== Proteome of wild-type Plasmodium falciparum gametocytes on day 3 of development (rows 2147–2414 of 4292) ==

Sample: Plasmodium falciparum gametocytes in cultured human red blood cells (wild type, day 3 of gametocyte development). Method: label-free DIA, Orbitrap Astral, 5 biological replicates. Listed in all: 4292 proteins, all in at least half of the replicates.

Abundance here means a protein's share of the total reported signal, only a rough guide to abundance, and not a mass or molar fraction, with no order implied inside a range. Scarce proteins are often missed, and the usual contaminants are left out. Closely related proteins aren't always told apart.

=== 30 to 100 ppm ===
• ARG – Arginase [Q8I384]
• MAL13P1.304 – Uncharacterized protein MAL13P1.304 [Q8ID94]
• MAL8P1.12 – Uncharacterized protein MAL8P1.12 [Q8IBB8]
• MCM7 [Q8IC16]
• PDEalpha – cGMP-specific 3',5'-cyclic phosphodiesterase alpha [Q8I5V4]
• PF12 – Merozoite surface protein P12 [C6KSX0]
• PF3D7_0103300 – RING-type domain-containing protein [B9ZSI0]
• PF3D7_0104100 – Putative iron transporter [Q8I299]
• PF3D7_0104300 – Ubiquitin carboxyl-terminal hydrolase 1, putative [Q8I296]
• PF3D7_0104500 – Uncharacterized protein [Q8I294]
• PF3D7_0109300 – Elongation of fatty acids protein [Q8I251]
• PF3D7_0109800 – phenylalanine--tRNA ligase [Q8I246]
• PF3D7_0111300 – P-loop containing nucleoside triphosphate hydrolase, putative [Q8I233]
• PF3D7_0112200 – Multidrug resistance-associated protein 1 [Q9U0N4]
• PF3D7_0207100 – Uncharacterized protein PF3D7_0207100 [O96160]
• PF3D7_0208300 – Uncharacterized protein [O96170]
• PF3D7_0208500 – Acyl carrier protein [Q7KWJ1]
• PF3D7_0210200 – Uncharacterized protein PF3D7_0210200 [O96185]
• PF3D7_0210300 – Monocarboxylate transporter, putative [O96186]
• PF3D7_0211500 – GAF domain-related protein, putative [O96195]
• PF3D7_0213500 – Tetratricopeptide repeat protein, putative [O96215]
• PF3D7_0214400 – Protein LTV1 homolog [O96224]
• PF3D7_0215500 – CID domain-containing protein [O96234]
• PF3D7_0220100 – DnaJ protein, putative [O96276]
• PF3D7_0306200 – Activator of Hsp90 ATPase [O97244]
• PF3D7_0308100 – Zinc finger protein, putative [O77322]
• PF3D7_0309800 – YTH domain-containing protein, putative [O77335]
• PF3D7_0312100 – RING-type E3 ubiquitin transferase [O77347]
• PF3D7_0313000 – Uncharacterized protein [O77363]
• PF3D7_0317800 – 26S proteasome non-ATPase regulatory subunit 9, putative [O77379]
• PF3D7_0319000 – P-type ATPase, putative [O77368]
• PF3D7_0319500 – RNA-binding protein, putative [O97318]
• PF3D7_0321500 – Peptidase, putative [O97289]
• PF3D7_0405500 – Uncharacterized protein [Q8I1X4]
• PF3D7_0406400 – hydroxyacylglutathione hydrolase [C0H490]
• PF3D7_0407200 – peptidyl-tRNA hydrolase [Q9U0L4]
• PF3D7_0409800 – Zinc finger protein, putative [Q9U0I8]
• PF3D7_0410400 – Exosome complex component RRP4 [Q9U0I4]
• PF3D7_0412200 – Uncharacterized protein [Q9U0G8]
• PF3D7_0416700 – CDGSH iron-sulfur domain-containing protein, putative [C0H4A8]
• PF3D7_0417800 – Cyclin-dependent kinase 2 homolog [Q8I1Q9]
• PF3D7_0419000 – Uncharacterized protein [Q8I1P7]
• PF3D7_0501900 – Trafficking protein particle complex subunit 13 N-terminal domain-containing protein [Q8I481]
• PF3D7_0502200 – Protein Mpv17, putative [Q8I478]
• PF3D7_0504800 – Uncharacterized protein [C0H4C4]
• PF3D7_0505000 – MMS19-like protein, putative [C0H4C6]
• PF3D7_0506500 – Uncharacterized protein [C0H4C9]
• PF3D7_0510100 – KHDC4/BBP-like KH-domain type I domain-containing protein [Q8I403]
• PF3D7_0512300 – CDK-activating kinase assembly factor MAT1 [Q8I3Y3]
• PF3D7_0514200 – Uncharacterized protein [Q8I3W5]
• PF3D7_0515100 – Rhomboid protease ROM9 [Q8I3V7]
• PF3D7_0520800 – Uncharacterized protein [A0A5K1K8L5]
• PF3D7_0522100 – Uncharacterized protein [Q8I3P2]
• PF3D7_0522200 – Transcription initiation factor TFIID subunit 10, putative [Q8I3P1]
• PF3D7_0522500 – 50S ribosomal protein L17, apicoplast, putative [C0H4F9]
• PF3D7_0523900 – MerC domain-containing protein, putative [C0H4G1]
• PF3D7_0527000 – DNA replication licensing factor MCM3 [Q8I3J5]
• PF3D7_0527100 – Ubiquitin-conjugating enzyme E2 N, putative [Q8I3J4]
• PF3D7_0527200 – Ubiquitin carboxyl-terminal hydrolase [Q8I3J3]
• PF3D7_0530300 – Uncharacterized protein [C0H4G8]
• PF3D7_0531400 – Uncharacterized protein [Q8I3F4]
• PF3D7_0603000 – SDE2-like domain-containing protein [C6KSN0]
• PF3D7_0603700 – phenylalanine--tRNA ligase [C6KSN5]
• PF3D7_0603900 – Uncharacterized protein [C6KSN7]
• PF3D7_0604700 – Glyoxalase I-like protein GILP [C6KSP5]
• PF3D7_0604800 – RAP protein, putative [C6KSP6]
• PF3D7_0606900 – Glutaredoxin-like protein [C6KSR7]
• PF3D7_0609800 – Palmitoyltransferase [C6KSU5]
• PF3D7_0610100 – Pre-mRNA-splicing factor SLU7 [C6KSU8]
• PF3D7_0613500 – AP-3 complex subunit beta, putative [C6KSX7]
• PF3D7_0613600 – Uncharacterized protein [C6KSX8]
• PF3D7_0614100 – Uncharacterized protein [C0H4H5]
• PF3D7_0615600 – Zinc finger protein, putative [C6KSZ7]
• PF3D7_0615700 – RNA and export factor binding protein, putative [C6KSZ8]
• PF3D7_0617600 – Stevor [C6KT16]
• PF3D7_0621500 – Ribonuclease P/MRP protein subunit RPP1, putative [C6KT53]
• PF3D7_0621700 – RAP domain-containing protein [C6KT54]
• PF3D7_0623700 – ATP-dependent RNA helicase SUV3, putative [C6KT73]
• PF3D7_0627100 – Ankyrin-repeat protein, putative [C6KTA7]
• PF3D7_0628900 – RAP protein, putative [C6KTC4]
• PF3D7_0629600 – RNA-binding protein, putative [C6KTD1]
• PF3D7_0710200 – Uncharacterized protein [Q8IBY8]
• PF3D7_0710300 – Phosphatidate cytidylyltransferase [C0H4M5]
• PF3D7_0722700 – Uncharacterized protein [Q8IBM6]
• PF3D7_0725100 – Uncharacterized protein [Q8IBK0]
• PF3D7_0730000 – Uncharacterized protein [Q8IBG0]
• PF3D7_0801500 – Nucleolar protein 10, putative [Q8IAL3]
• PF3D7_0802100 – AP2 domain transcription factor, putative [Q8IAM1]
• PF3D7_0802300 – Periodic tryptophan protein 2, putative [Q8IAM3]
• PF3D7_0803500 – AAA family ATPase, putative [Q8IAN5]
• PF3D7_0803600.1 – GRAM domain-containing protein [A0A146M1U1]
• PF3D7_0804900 – GTPase-activating protein, putative [Q8IAP4]
• PF3D7_0809500 – Histone acetyltransferase subunit NuA4, putative [C0H4T2]
• PF3D7_0809600 – separase [C0H4T3]
• PF3D7_0812000 – Uncharacterized protein [Q8IAV5]
• PF3D7_0813100 – Uncharacterized protein [Q8IAW6]
• PF3D7_0815100 – Heptatricopeptide repeat and RAP domain-containing protein, putative [Q8IAY8]
• PF3D7_0816200 – Vacuolar protein sorting-associated protein 2, putative [Q8IAZ9]
• PF3D7_0819100 – BRIX domain, putative [Q8IB26]
• PF3D7_0822000 – Large ribosomal subunit protein uL4m [Q8IB54]
• PF3D7_0822100 – Mediator of RNA polymerase II transcription subunit 7 [Q8IB55]
• PF3D7_0823100 – RWD domain-containing protein, putative [C0H4X2]
• PF3D7_0825000 – Uncharacterized protein [C0H4X7]
• PF3D7_0825900 – Uncharacterized protein [Q8IB92]
• PF3D7_0827000 – ATP-dependent RNA helicase DBP10, putative [Q8IBA2]
• PF3D7_0827300 – Uncharacterized protein [Q8IBA5]
• PF3D7_0827800 – SET domain protein, putative [Q8IBB0]
• PF3D7_0828500 – Translation initiation factor eIF2B subunit alpha [Q8IBB6]
• PF3D7_0830600 – Plasmodium RESA N-terminal domain-containing protein [Q8IBD2]
• PF3D7_0905200 – Putative mitoferrin [Q8I397]
• PF3D7_0907200 – GTPase-activating protein, putative [Q8I379]
• PF3D7_0907900 – Peptide deformylase [Q8I372]
• PF3D7_0908400 – Uncharacterized protein [Q8I367]
• PF3D7_0912800 – tRNA (adenine(58)-N(1))-methyltransferase non-catalytic subunit TRM6 [Q8I324]
• PF3D7_0914100 – Uncharacterized protein [C0H536]
• PF3D7_0920700 – CRAL/TRIO domain-containing protein, putative [Q8I2U6]
• PF3D7_0924100 – Uncharacterized protein [Q8I2R6]
• PF3D7_0928200 – Uncharacterized protein [Q8I2M7]
• PF3D7_0929900 – Uncharacterized protein [C0H574]
• PF3D7_1002200 – Tryptophan-rich antigen 3 [Q8IK14]
• PF3D7_1005100 – U3 small nucleolar RNA-associated protein 25, putative [Q8IJY7]
• PF3D7_1006700 – Uncharacterized protein [Q8IJX4]
• PF3D7_1007800 – Uncharacterized protein [Q8IJW5]
• PF3D7_1013200 – Uncharacterized protein [Q8IJR3]
• PF3D7_1014900 – Uncharacterized protein [Q8IJP6]
• PF3D7_1017400 [Q8IJM5]
• PF3D7_1019700 – Uncharacterized protein [Q8IJK5]
• PF3D7_1021500 – ATP-dependent RNA helicase [Q8IJI8]
• PF3D7_1022800 – 4-hydroxy-3-methylbut-2-en-1-yl diphosphate synthase (ferredoxin), chloroplastic [Q8IJH7]
• PF3D7_1023000 – Uncharacterized protein [Q8IJH5]
• PF3D7_1024000 – JAB1/MPN/MOV34 metalloenzyme domain-containing protein [Q8IJG5]
• PF3D7_1026600 – Uncharacterized protein [Q8IJD6]
• PF3D7_1030800 – Calmodulin [Q8IJ97]
• PF3D7_1031200 – MORN repeat-containing protein 1 [Q8IJ93]
• PF3D7_1031500 – RNA helicase [Q8IJ90]
• PF3D7_1031600 – GYF domain-containing protein [Q8IJ89]
• PF3D7_1035400 – Merozoite surface protein 3 [Q8IJ55]
• PF3D7_1035900 – PUM-HD domain-containing protein [Q8IJ49]
• PF3D7_1106100 – Apicoplast ribosomal protein S15, putative [Q8IIU2]
• PF3D7_1106500 – Uncharacterized protein [Q8IIT8]
• PF3D7_1109400 – Essential nuclear protein 1, putative [Q8IIR2]
• PF3D7_1110300 – G-patch domain-containing protein [Q8IIQ9]
• PF3D7_1111000 – NOL1/NOP2/Sun domain family member 4 [Q8IIQ2]
• PF3D7_1112100 – Protein kinase domain-containing protein [Q8IIP2]
• PF3D7_1114100.2 – Rhomboid-like protease [A0A143ZYK6]
• PF3D7_1117800 – DNA mismatch repair protein MLH [Q8IIJ0]
• PF3D7_1118400 – Haloacid dehalogenase-like hydrolase, putative [Q8III4]
• PF3D7_1118700 [Q8III1]
• PF3D7_1119500 – AP-4 complex subunit mu, putative [Q8IIH2]
• PF3D7_1120400 – Alpha/beta hydrolase fold domain containing protein, putative [Q8IIG3]
• PF3D7_1121300 – Tyrosine kinase-like protein [Q8IIF4]
• PF3D7_1127800 – TFIIS central domain-containing protein, putative [Q8II85]
• PF3D7_1129800 – Uncharacterized protein [Q8II65]
• PF3D7_1131000 – RNA-binding protein s1, putative [Q8II54]
• PF3D7_1131100 – Serpentine receptor, putative [Q8II53]
• PF3D7_1132600 – Pre-mRNA-splicing factor 38 [Q8II38]
• PF3D7_1133700 – FHA domain-containing protein, putative [Q8II28]
• PF3D7_1134700 – DNA-directed RNA polymerase subunit beta [Q8II17]
• PF3D7_1136600 – Uncharacterized protein [Q8IHZ8]
• PF3D7_1140800 – CID domain-containing protein [Q8IHV7]
• PF3D7_1142700 – Methyltransferase, putative [Q8IHT8]
• PF3D7_1143100 – AP2 domain transcription factor AP2-O, putative [Q8IHT5]
• PF3D7_1144600 – Transcription initiation factor IIF subunit beta, putative [Q8IHS1]
• PF3D7_1145800 – DNA-directed RNA polymerase III subunit RPC3 [Q8IHR0]
• PF3D7_1146200 – Uncharacterized protein [Q8IHQ6]
• PF3D7_1201500 – GPN-loop GTPase 1 [Q8I630]
• PF3D7_1202700 – AATF leucine zipper-containing domain-containing protein [Q8I618]
• PF3D7_1205900 – DUF726-domain-containing protein [Q8I5Y6]
• PF3D7_1208100 – U3 small nucleolar RNA-associated protein 20 domain-containing protein [Q8I5W6]
• PF3D7_1211500 – Mitochondrial ribosomal protein S18, putative [Q8I5T6]
• PF3D7_1217900 – PPPDE peptidase domain-containing protein, putative [Q8I5M9]
• PF3D7_1222400 – AP2 domain transcription factor [Q8I5J1]
• PF3D7_1224600 – Holocytochrome c-type synthase [Q8I5H1]
• PF3D7_1225500 – Small subunit rRNA processing factor, putative [Q8I5G2]
• PF3D7_1228300 – non-specific serine/threonine protein kinase [Q8I5D5]
• PF3D7_1230500 – WD repeat-containing protein, putative [Q8I5B5]
• PF3D7_1234700 – Upregulated in late gametocytes ULG8 [Q8I575]
• PF3D7_1242000 – Sulfhydryl oxidase [Q8I509]
• PF3D7_1242300 – DUF7641 domain-containing protein [Q8I506]
• PF3D7_1244600 – ADP-ribosylation factor GTPase-activating protein [Q8I4Y5]
• PF3D7_1244800 – Translation machinery-associated protein 46, putative [Q8I4Y3]
• PF3D7_1245500 – Uncharacterized protein [A0A144A322]
• PF3D7_1250100 – Osmiophilic body protein G377 [Q8I4T3]
• PF3D7_1250700 – Transcription initiation factor IIA subunit 2, putative [Q8I4S7]
• PF3D7_1250900 – Uncharacterized protein [Q8I4S5]
• PF3D7_1303400 – LisH domain-containing protein, putative [Q8IET1]
• PF3D7_1306800 – RED-like protein, putative [Q8IEP7]
• PF3D7_1308000 – Uncharacterized protein [C0H5A5]
• PF3D7_1312800 – Uncharacterized protein [Q8IEJ4]
• PF3D7_1317300 – RRM domain-containing protein [A0A5K1K8R1]
• PF3D7_1317900 – Nucleolar complex protein 4, putative [Q8IED7]
• PF3D7_1319000 – Uncharacterized protein [Q8IEC6]
• PF3D7_1319100 – Ubiquitin carboxyl-terminal hydrolase MINDY, putative [A0A5K1K970]
• PF3D7_1321100 – Protein kinase domain-containing protein [C0H5C8]
• PF3D7_1321800 – Vesicle transport protein [Q8IE98]
• PF3D7_1322300 – BRCT domain-containing protein [A0A5K1K8R9]
• PF3D7_1324100 – Uncharacterized protein [Q8IE76]
• PF3D7_1329700 – Apicoplast calcium binding protein 1 [A0A5K1K8W4]
• PF3D7_1331200 – Uncharacterized protein [A0A5K1K984]
• PF3D7_1334000 – RING zinc finger protein, putative [Q8IDY8]
• PF3D7_1336900 – tryptophan--tRNA ligase [Q8IDW3]
• PF3D7_1337300 – Exoribonuclease, putative [A0A5K1K8K9]
• PF3D7_1338900 – Serine/threonine protein kinase, putative [A0A5K1K8V9]
• PF3D7_1340800 – Mitochondrial pyruvate carrier [Q8IDS8]
• PF3D7_1349300 – Tyrosine kinase-like protein [Q8IDK6]
• PF3D7_1351100 – Uncharacterized protein [Q8IDI8]
• PF3D7_1351800.1 – Glutaredoxin domain-containing protein [A0A143ZVD1]
• PF3D7_1355800 – Splicing factor subunit [C0H5I5]
• PF3D7_1356100 – Uncharacterized protein [Q8IDE1]
• PF3D7_1356800 – Serine/threonine protein kinase, putative [Q8IDD4]
• PF3D7_1357400 – DUF4211 domain-containing protein [A0A5K1K8N6]
• PF3D7_1364400 – Uncharacterized protein [A0A5K1K8L4]
• PF3D7_1365000 – Nuclear speckle splicing regulatory protein 1 N-terminal domain-containing protein [A0A5K1K8X0]
• PF3D7_1366500 – Nucleoside diphosphate kinase [Q8ID43]
• PF3D7_1371800 – Uncharacterized protein [A0A146M1M7]
• PF3D7_1401500 – Esterase, putative [Q8IM74]
• PF3D7_1403100 – Condensin complex subunit 1, putative [C6S3H2]
• PF3D7_1405100 – GTPase-activating protein, putative [Q8IM43]
• PF3D7_1409000 – WD repeat-containing protein, putative [Q8IM06]
• PF3D7_1409700 – Uncharacterized protein [A0A144A3L0]
• PF3D7_1410200 – CTP synthase [Q8ILZ3]
• PF3D7_1411500 – MI domain-containing protein [Q8ILY0]
• PF3D7_1412000 – P1/s1 nuclease, putative [Q8ILX4]
• PF3D7_1415800 – rRNA adenine N(6)-methyltransferase [Q8ILT8]
• PF3D7_1419000 – FHA domain-containing protein [Q8ILR0]
• PF3D7_1419900 – Cleavage and polyadenylation specificity factor subunit 4, putative [Q8ILQ1]
• PF3D7_1420000 – Splicing factor 3B subunit 4, putative [Q8ILQ0]
• PF3D7_1420200 – Myosin-specific chaperone UNC, putative [Q8ILP8]
• PF3D7_1421600 – Uncharacterized protein [Q8ILN4]
• PF3D7_1423000 – Nucleolar GTP-binding protein 2 [Q8ILM2]
• PF3D7_1423200 – Peptidyl-prolyl cis-trans isomerase [Q8ILM0]
• PF3D7_1428100 – WW domain-binding protein 11, putative [Q8ILI4]
• PF3D7_1428800.2 – Transcription initiation TFIID-like, putative [A0A144A3A5]
• PF3D7_1428900 – Uncharacterized protein [Q8ILH5]
• PF3D7_1429200 – AP2 domain transcription factor AP2-O3, putative [Q8ILH2]
• PF3D7_1430600 – Endonuclease/exonuclease/phosphatase family protein, putative [Q8ILF8]
• PF3D7_1431000 – Mitochondrial ribosomal protein L17-2, putative [Q8ILF5]
• PF3D7_1434600 – Methionine aminopeptidase 2 [Q8ILB8]
• PF3D7_1437600 – Uncharacterized protein [Q8IL90]
• PF3D7_1441500 – Uncharacterized protein [Q8IL55]
• PF3D7_1442400 – Uncharacterized protein [Q8IL47]
• PF3D7_1443400 – WD repeat-containing protein [Q8IL37]
• PF3D7_1445400 – Protein serine/threonine kinase-1 [Q8IL19]
• PF3D7_1450200 – Uncharacterized protein [C6S3J2]
• PF3D7_1451900 – Ribosome biogenesis protein TSR1, putative [Q8IKV7]
• PF3D7_1452200 – Aminomethyltransferase, putative [Q8IKV4]
• PF3D7_1452600 – Mon2/Sec7/BIG1-like dimerisation and cyclophilin-binding domain-containing protein [Q8IKV0]
• PF3D7_1452800 – Uncharacterized protein [Q8IKU8]
• PF3D7_1453000 – Uncharacterized protein [Q8IKU7]
• PF3D7_1455200.1 – Methyltransferase, putative [A0A144A2R4]
• PF3D7_1456000 – AP2 domain transcription factor, putative [Q8IKR9]
• PF3D7_1459100 – GTP-binding protein, putative [Q8IKP0]
• PF3D7_1460200 – Uncharacterized protein [Q8IKM9]
• PF3D7_1460800 – snRNA-activating protein complex subunit 3, putative [Q8IKM4]
• PF3D7_1462200 – Uncharacterized protein [Q8IKL2]
• PF3D7_1462400 – Uncharacterized protein [Q8IKL0]
• PF3D7_1464200 – Zinc finger protein, putative [Q8IKJ5]
• PF3D7_1469300 – Pre-rRNA-processing protein PNO1, putative [Q8IKE4]
• PF3D7_1470400 – Mitochondrial pyruvate carrier [Q8IKD4]
• PF3D7_1473900 – FMR1-interacting protein 1 conserved domain-containing protein [Q8IK99]
• PF3D7_1475500 – LCCL domain-containing protein [Q8IK83]
• PF3D7_1478600 – EMP1-trafficking protein [Q8IK49]
• PF3D7_API03600 – Chaperone protein ClpM [A0A140KXW9]
• PFC0225c – Elongation factor Ts, mitochondrial [O97235]
• pTKL – Inactive protein tyrosine kinase pTKL [Q8IIT5]
• RBM22 – Pre-mRNA-splicing factor RBM22 homolog [Q8I4V2]
• RIPR – Rh5-interacting protein [O97302]
• ROPE – Repetitive organellar protein [O96133]